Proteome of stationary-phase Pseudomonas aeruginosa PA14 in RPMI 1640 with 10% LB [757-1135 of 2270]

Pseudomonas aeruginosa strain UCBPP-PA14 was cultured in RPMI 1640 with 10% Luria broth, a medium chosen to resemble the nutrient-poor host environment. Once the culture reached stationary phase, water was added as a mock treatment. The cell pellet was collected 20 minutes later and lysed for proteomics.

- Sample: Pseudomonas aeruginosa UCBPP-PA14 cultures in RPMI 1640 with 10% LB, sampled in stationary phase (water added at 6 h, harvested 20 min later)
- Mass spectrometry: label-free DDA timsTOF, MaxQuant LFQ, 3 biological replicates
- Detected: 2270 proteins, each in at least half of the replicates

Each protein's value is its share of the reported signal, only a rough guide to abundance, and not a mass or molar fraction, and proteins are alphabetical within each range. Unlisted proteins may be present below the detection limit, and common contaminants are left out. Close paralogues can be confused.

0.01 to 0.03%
Acetyl-coenzyme A carboxylase carboxyl transferase subunit alpha (accA); Acetyl-coenzyme A carboxylase carboxyl transferase subunit beta (accD); Isocitrate dehydrogenase kinase/phosphatase (aceK); Acetate kinase (ackA); Agmatine deiminase (aguA); Alkyl hydroperoxide reductase subunit F (ahpF); Alginate biosynthesis protein AlgF (algF); Alginate regulatory protein AlgQ (algQ); Alginate biosynthesis regulatory protein AlgR (algR); Alanine racemase (alr); Aliphatic amidase (amiE); Bis(5'-nucleosyl)-tetraphosphatase, symmetrical (apaH).
Alkaline metalloproteinase (aprA); Carbamate kinase (arcC); Acetylornithine deacetylase (argE); Argininosuccinate lyase (argH); Chorismate synthase (aroC); Putative asparagine synthetase, glutamine-hydrolyzing (asnB); Outer membrane protein assembly factor BamB (bamB); 3-hydroxybutyrate dehydrogenase (bdhA); Bacterioferritin (bfrA); Bacterioferritin (bfrB); Putative hydrolase (catD); Protein phosphatase CheZ (cheZ).
Chaperone protein ClpB (clpB); ATP-dependent Clp protease ATP-binding subunit ClpX (clpX); Dephospho-CoA kinase (coaE); Type III pantothenate kinase (coaX); Carboxypeptidase G2 (cpg2); Cell division coordinator CpoB (cpoB); Putative transcriptional regulator in 2-component system (cpxR); CsaA protein (csaA); CRISPR-associated protein Csy1 (csy1); CRISPR-associated protein Csy2 (csy2); Diaminopimelate epimerase (dapF); D-alanine--D-alanine ligase (ddlB).
Diguanylate cyclase DgcP (dgcP); Probable D-serine dehydratase (dsdA); Putative sulfur reductase protein (dsrE); Probable GTP-binding protein EngB (engB); Putative serine protease (eprS); GTPase Era (era); Iron-sulfur cluster insertion protein ErpA (erpA); Long-chain-fatty-acid--CoA ligase (fadD1); Long-chain-fatty-acid--CoA ligase (fadD2); Fructose-1,6-bisphosphatase class 1 (fbp); 2Fe-2S ferredoxin (fdx2); Putative short-chain alcohol dehydrogenase (fixR).
Uncharacterized protein (flaG); Putative export chaperone involved in flagellar synthesis (flgN); RNA polymerase sigma factor FliA (fliA); GTP cyclohydrolase 1 (folE2); Dihydropteroate synthase (folP); Cell division protein FtsA (ftsA); ATP-dependent zinc metalloprotease FtsH (ftsH); Glycine dehydrogenase (decarboxylating) (gcvP1); Guanine deaminase (gda1); Glutamate dehydrogenase (gdhA); Putative ATP-binding component of ABC transporter (gltK); Putative ATP-binding component of ABC transporter (gltL).
Glutamate--tRNA ligase (gltX); Glycine--tRNA ligase alpha subunit (glyQ); Glycine--tRNA ligase beta subunit (glyS); Guanylate kinase (gmk); Putative enoyl-CoA hydratase (gnyH); Putative phage tail tube protein (gpFII); Glycerol-3-phosphate dehydrogenase [NAD(P)+] (gpsA); Protein GrpE (grpE); Porphobilinogen deaminase (hemC); Oxygen-dependent coproporphyrinogen-III oxidase (hemF); Protein HflK (hflK); RNA-binding protein Hfq (hfq).
Imidazoleglycerol-phosphate dehydratase (hisB); Putative aminotransferase (hisC); Histidinol-phosphate aminotransferase (hisC1); Histidinol-phosphate aminotransferase (hisC2); Imidazole glycerol phosphate synthase subunit HisF (hisF); ATP phosphoribosyltransferase (hisG); Histidine--tRNA ligase (hisS); Bifunctional protein HldE (hldE); Homoserine dehydrogenase (hom); 4-hydroxyphenylpyruvate dioxygenase (hpd); Glycerate dehydrogenase (hprA); Co-chaperone protein HscB homolog (hscB).
Histidine ammonia-lyase (hutH); Imidazolonepropionase (hutI); Putative hydroxypyruvate isomerase (hyi); 3,5-cyclic adenosine monophosphate phosphodiesterase CpdA (icc); Dihydroxy-acid dehydratase (ilvD); Acetolactate synthase (ilvH); Acetolactate synthase (ilvI); Cysteine desulfurase IscS (iscS); 4-hydroxy-3-methylbut-2-en-1-yl diphosphate synthase (flavodoxin) (ispG); 4-hydroxy-3-methylbut-2-enyl diphosphate reductase (ispH); Putative TonB-dependent receptor (iutA); 3-deoxy-manno-octulosonate cytidylyltransferase (kdsB).
Kynurenine formamidase (kynB); Protease LasA (lasA); Leucine--tRNA ligase (leuS); LPS-assembly lipoprotein LptE (lptE); Acyl-[acyl-carrier-protein]--UDP-N-acetylglucosamine O-acyltransferase (lpxA); Lysine--tRNA ligase (lysS); 7-methyl-GTP pyrophosphatase (maf-1); Methionine synthase (metH); RND multidrug efflux membrane fusion protein MexA (mexA); Cyclic pyranopterin monophosphate synthase (moaC); Molybdopterin converting factor, small subunit (moaD); Putative oxidoreductase (mocA).
Probable malate:quinone oxidoreductase (mqoB); Cell shape-determining protein MreB (mreB); Iron-sulfur cluster carrier protein (mrp); Peptide methionine sulfoxide reductase MsrB (msrB); Methylthioribulose-1-phosphate dehydratase (mtnB); UDP-N-acetylenolpyruvoylglucosamine reductase (murB); UDP-N-acetylmuramate--L-alanine ligase (murC); UDP-N-acetylmuramoylalanine--D-glutamate ligase (murD); Quinolinate phosphoribosyltransferase [decarboxylating] (nadC); Beta-hexosaminidase (nagZ); Transcriptional repressor NrdR (nrdR); Outer membrane protein (opmD).
Anaerobically-induced outer membrane porin OprE (oprE); D,D-heptose 1,7-bisphosphate phosphatase (PA14_00070); Gly-zipper_Omp domain-containing protein (PA14_00820); Type VI secretion system tube protein Hcp (PA14_01030); Uncharacterized protein (PA14_01220); Putative chemotaxis transducer (PA14_02220); Antitoxin SocA-like Panacea domain-containing protein (PA14_03163); Secreted protein (PA14_03210); Uncharacterized protein (PA14_03350); Putative glutamine synthetase (PA14_03860); Putative binding protein component of ABC transporter (PA14_04220); Putative hydrolase (PA14_04380).
Probable gamma-glutamyltranspeptidase (PA14_04730); Bifunctional (P)ppGpp synthetase/guanosine-3',5'-bis(Diphosphate) 3'-pyrophosphohydrolase (PA14_05600); PPM-type phosphatase domain-containing protein (PA14_06150); Putative acetyltransferase, GNAT family (PA14_06300); Putative acyl-CoA dehydrogenase (PA14_06640); CMD domain-containing protein (PA14_07355); Putative phosphotransferase (PA14_07780); Putative nucleotidyltransferase (PA14_07790); Putative binding protein component of ABC transporter (PA14_07850); Putative 2-nitropropane dioxygenase (PA14_08460); Putative acetolactate synthase large subunit (PA14_09820); Putative short chain dehydrogenase (PA14_11130).
Putative NAD-dependent epimerase (PA14_11260); FecR protein domain-containing protein (PA14_11650); UPF0250 protein PA14_12110 (PA14_12110); Globin domain-containing protein (PA14_12550); Putative D-isomer specific 2-hydroxyacid dehydroge (PA14_13500); Putative ornithine cyclodeaminase (PA14_14020); Putative Rrf2 family protein (PA14_14710); Fe-S assembly protein IscX (PA14_14810); Putative peptidase (PA14_15100); DEAD/DEAH-box helicase domain-containing protein (PA14_15590); Putative phage shock protein (PA14_16150); Putative glucose-methanol-choline oxidoreductase (PA14_16390).
Putative carboxyvinyl-carboxyphosphonate phosphorylmutase (PA14_16740); Putative metallo-beta-lactamase superfamily protein (PA14_17570); Methyltranfer_dom domain-containing protein (PA14_18860); Nudix hydrolase domain-containing protein (PA14_19205); Putative dihydrofolate reductase (PA14_19210); Phthiocerol/phthiodiolone dimycocerosyl transferase (PA14_21000); Putative acetyltransferase (PA14_21710); Putative hydrolase (PA14_23240); DUF1329 domain-containing protein (PA14_24300); HTH cro/C1-type domain-containing protein (PA14_24580); Universal stress protein (PA14_25040); DUF1653 domain-containing protein (PA14_25100).
Probable S-methyl-5-thioinosine phosphorylase (PA14_25210); 23S rRNA accumulation protein YceD (PA14_25620); Solute-binding protein family 3/N-terminal domain-containing protein (PA14_26540); Putative enoyl-CoA hydratase (PA14_27360); TNase-like domain-containing protein (PA14_28560); PhnB-like domain-containing protein (PA14_28960); Putative secretion system protein (PA14_30070); Putative anthranilate phosphoribosyltransferase (PA14_30360); Thiosulfate sulfurtransferase (PA14_30430); Putative activator of osmoprotectant transporter (PA14_30710); Putative transcriptional regulator, AsnC family (PA14_30770); Penicillinase repressor (PA14_31060).
Putative acyl-CoA synthetases (AMP-forming) (PA14_31470); Putative acyl-coenzyme A synthetases/AMP-(Fatty) acid ligases (PA14_31500); Putative protease (PA14_31840); Secreted protein (PA14_32770); Lipoprotein YgdI/YgdR-like SH3-like domain-containing protein (PA14_32890); Putative transcriptional regulator, TetR family (PA14_35210); NAD-dependent epimerase (PA14_36450); Putative outer membrane protein (PA14_36980); Putative hydro-lyase PA14_37210 (PA14_37210); Putative cysteine proteases (PA14_38080); Putative methylase (PA14_38210); Putative ring-cleaving dioxygenase (PA14_38340).
DUF3509 domain-containing protein (PA14_40560); Putative Enoyl-CoA hydratase (PA14_40980); Putative binding protein component of ABC transporter (PA14_41130); Putative 4-hydroxy-4-methyl-2-oxoglutarate aldolase (PA14_41640); Macro domain-containing protein (PA14_41970); Putative glutamine amidotransferase (PA14_42010); Putative glutathione S-transferase (PA14_43110); DUF5086 domain-containing protein (PA14_43230); Nucleoid-associated protein PA14_44620 (PA14_44620); 5-hydroxyisourate hydrolase (PA14_44820); 2-oxo-4-hydroxy-4-carboxy-5-ureidoimidazoline decarboxylase (PA14_44840); YecA family protein (PA14_45840).
Putative hydrolase (PA14_46150); PhnB-like domain-containing protein (PA14_46720); YbaK/aminoacyl-tRNA synthetase-associated domain-containing protein (PA14_46740); YCII-related domain-containing protein (PA14_46770); Putative short-chain dehydrogenase (PA14_46890); Putative oligopeptidase (PA14_47360); Putative proline racemase (PA14_47840); Putative proline racemase protein (PA14_47970); Putative redox protein (PA14_48750); AAA_31 domain-containing protein (PA14_49030); Probable transglycolase (PA14_49280); DUF2195 family protein (PA14_49530).
Probable outer membrane protein (PA14_49900); Putative cysteine synthase (PA14_50660); Uncharacterized protein (PA14_50930); HPt domain-containing protein (PA14_51480); Uncharacterized protein (PA14_51570); Thioredoxin-like fold domain-containing protein (PA14_52080); Possible threonine aldolase (PA14_52610); MliC domain-containing protein (PA14_53040); Probable oxidoreductase (PA14_53110); Tryptophan synthase beta chain-like PALP domain-containing protein (PA14_53260); Uncharacterized protein (PA14_53590); Activator of Hsp90 ATPase homologue 1/2-like C-terminal domain-containing protein (PA14_53810).
Folate-binding protein (PA14_54480); Putative two-component response regulator (PA14_55810); Acyl-CoA dehydrogenase (PA14_56550); DUF1513 domain-containing protein (PA14_56870); Heme iron utilization protein (PA14_57040); Putative glutathione S-transferase (PA14_57200); Putative secreted lipoprotein (PA14_57510); Ubiquinol-cytochrome c reductase iron-sulfur subunit (PA14_57570); BolA family transcriptional regulator (PA14_57820); 3-deoxy-D-manno-octulosonate 8-phosphate phosphatase KdsC (PA14_57900); Tetratricopeptide repeat protein (PA14_58010); UPF0307 protein PA14_58060 (PA14_58060).
Putative carbon-nitrogen hydrolase (PA14_58080); Probable metallopeptidase (PA14_58375); Putative transcriptional regulator, AsnC family (PA14_58510); Putative methyl-accepting chemotaxis protein (PA14_58650); FAD/FMN-containing dehydrogenase (PA14_58820); Pyocin S5 (PA14_59220); Uncharacterized protein (PA14_59610); Putative Glycine/D-amino acid oxidases (PA14_60270); Endopeptidase La (PA14_60550); Putative zinc metallopeptidase (PA14_62420); Putative glycine cleavage system H protein (PA14_63370); MOSC domain-containing protein (PA14_64470).
Putative transcriptional regulator (PA14_64500); t(6)A37 threonylcarbamoyladenosine biosynthesis protein TsaE (PA14_65380); Putative glycosyl transferase (PA14_66110); Putative carbamoyltransferase (PA14_66170); Polyhydroxyalkanoic acid system protein (PA14_66890); Putative chlorohydrolase (PA14_67440); DUF4124 domain-containing protein (PA14_67650); Putative ABC-type amino acid transporter (PA14_67840); Putative ABC-type amino acid transport protein, periplasmic component (PA14_67850); Chorismate mutase (PA14_68480); UPF0149 protein PA14_69010 (PA14_69010); Cell division protein ZapA (PA14_69030).
Putative oxidoreductase, zinc-binding (PA14_69110); Putative transcriptional regulator (PA14_69980); DUF1318 domain-containing protein (PA14_70050); Putative epimerase (PA14_70550); Putative exported protein (PA14_70740); Nuclear transport factor 2 family protein (PA14_71230); Putative acetyltransferase, GNAT family (PA14_71690); Outer membrane assembly lipoprotein YfiO (PA14_71840); Putative amidase (PA14_72660); Knr4/Smi1-like domain-containing protein (PA14_72920); 2-dehydropantoate 2-reductase (panE); Probable chromosome-partitioning protein ParB (parB).
Isochorismate synthase (pchA); Pyochelin biosynthetic protein PchG (pchG); Putative ATP-binding component of ABC transporter (pchH); Protein-L-isoaspartate O-methyltransferase (pcm); Glucose-6-phosphate isomerase (pgi); Putative poly(Hydroxyalcanoate) granule associated protein (phaI); Anthranilate synthase component 1 (phnA); Probable phenazine biosynthesis protein (phzA2); Type 4 fimbrial biogenesis protein PilF (pilF); Putative outer membrane ferric siderophore receptor (piuA); Putative periplasmic spermidine/putrescine-binding protein (potF4); Peptide chain release factor 2 (prfB).
Ribosomal protein L11 methyltransferase (prmA); Gamma-glutamyl phosphate reductase (proA); Phosphate acetyltransferase (pta); Phosphoribosylglycinamide formyltransferase (purN); PvdJ (pvdJ); PvdL (pvdL); Aspartate carbamoyltransferase catalytic subunit (pyrB); Dihydroorotase (pyrC); Orotate phosphoribosyltransferase (pyrE); CTP synthase (pyrG); Recombination-associated protein RdgC (rdgC); Protein RecA (recA).
Acylhomoserine lactone dependent transcriptional regulator (rhlR); Transcription termination factor Rho (rho); 3,4-dihydroxy-2-butanone 4-phosphate synthase (ribB); Riboflavin biosynthesis protein (ribF); Ribosomal RNA large subunit methyltransferase E (rlmE); Ribosomal RNA large subunit methyltransferase H (rlmH); Ribosomal RNA large subunit methyltransferase J (rlmJ); Ribonuclease E (rne); Large ribosomal subunit protein bL12 (rplL); Large ribosomal subunit protein uL29 (rpmC); RNA polymerase sigma factor RpoD (rpoD); Small ribosomal subunit protein uS9 (rpsI).
Ribosomal RNA small subunit methyltransferase G (rsmG); Putative rubredoxin reductase (rubB); Succinate dehydrogenase (B subunit) (sdhB); Selenide, water dikinase (selD); Serine--tRNA ligase (serS); Soluble lytic transglycosylase B (sltB1); Chromosome partitioning protein (soj); Biosynthetic arginine decarboxylase (speA); Glutamine amidotransferase (spuA); Stringent starvation protein A (sspA); 5'-nucleotidase SurE (surE); Queuine tRNA-ribosyltransferase (tgt).
Phosphomethylpyrimidine kinase (thiD); Thiamine-phosphate synthase (thiE); Homoserine kinase (thrH); Thymidylate kinase (tmk); Thiopurine S-methyltransferase (tpm); Indole-3-glycerol phosphate synthase (trpC); Anthranilate phosphoribosyltransferase (trpD); Anthranilate synthase component II (trpG); Tryptophan--tRNA ligase (trpS); Periplasmic tail-specific protease (tsp); Tyrosine--tRNA ligase (tyrZ); Probable chorismate pyruvate-lyase (ubiC).
Ubiquinone/menaquinone biosynthesis C-methyltransferase UbiE (ubiE); Ubiquinone biosynthesis O-methyltransferase (ubiG); Putative phosphodiesterase (ugpQ); Uracil-DNA glycosylase (ung); Heptosyltransferase II (waaF); Type II secretion system core protein G (xcpT); Acyl-coenzyme A dehydrogenase (yafH); Cys-tRNA(Pro)/Cys-tRNA(Cys) deacylase (ybaK); Putative mechanosensitive ion channel family protein (ybdG); Putative aminotransferase (ybdL); Uncharacterized protein (ycbL); Putative deoxyribonuclease, TatD family (ycfH).
Ribosome-binding ATPase YchF (ychF); Putative SUA5/yciO/yrdC family:Sua5/YciO/YrdC/YwlC protein family (yciO); Ribosome association toxin RatA (yfjG); Putative short-chain dehydrogenase (ygfF); Membrane protein insertase YidC (yidC); Putative oxidoreductase (yieF); AAA domain-containing protein (yjgR); Putative dehydrogenase (yliI); Putative NADP-dependent oxidoreductase (yncB); NAD(P)-bd_dom domain-containing protein (ywnB); High-affinity zinc uptake system protein ZnuA (znuA).

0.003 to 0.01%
Aspartate ammonia-lyase (aspA); Carboxylesterase (estB); Thiosulfate sulfurtransferase GlpE (glpE); ATP-dependent protease subunit HslV (hslV); Transcriptional regulator MraZ (mraZ); Methylthioribose-1-phosphate isomerase (mtnA); DUF883 domain-containing protein (PA14_24770); Putative MbtH-like protein (PA14_33510); Putative glutathione S-transferase (PA14_40070); Putative membrane protein (PA14_42670); Putative 3-hydroxyisobutyrate dehydrogenase (PA14_44120); Putative lipoprotein (PA14_56850); Putative lipoprotein (PA14_61390); Cytokinin riboside 5-monophosphate phosphoribohydrolase (PA14_65010); YjbQ family protein (PA14_69780); Erythronate-4-phosphate dehydrogenase (pdxB); Two-component response regulator PhoP (phoP); Homoserine kinase (thrB); Tol-Pal system protein TolQ (tolQ).
Valine--tRNA ligase (valS).